== SHMT1 (Serine hydroxymethyltransferase), Gallus gallus ==

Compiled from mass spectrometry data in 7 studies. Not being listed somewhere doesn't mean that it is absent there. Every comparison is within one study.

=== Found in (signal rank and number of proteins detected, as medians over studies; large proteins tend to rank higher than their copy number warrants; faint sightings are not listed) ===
- liver — rank 58 of 3300 (2 studies)
- DT40 cells — rank 540 of 4100 (1 study)
- midbrain — rank 1300 of 5800 (1 study)
- bursa of Fabricius (Gallus gallus with Reticuloendotheliosis virus) — rank 2400 of 5600 (1 study)
- chondrogenic micromass culture — rank 3100 of 5900 (1 study)
- brain — rank 4000 of 6300 (1 study)

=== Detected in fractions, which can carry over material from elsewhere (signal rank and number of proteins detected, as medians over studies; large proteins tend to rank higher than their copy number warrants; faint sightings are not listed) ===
- DT40 cells, chromatin — rank 1600 of 5700 (1 study)

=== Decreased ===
- chondrogenic micromass cultures from chicken embryonic limb bud chondroprogenitor cells | day 15 vs day 1 of chondrogenic culture | 1.8x (n=3)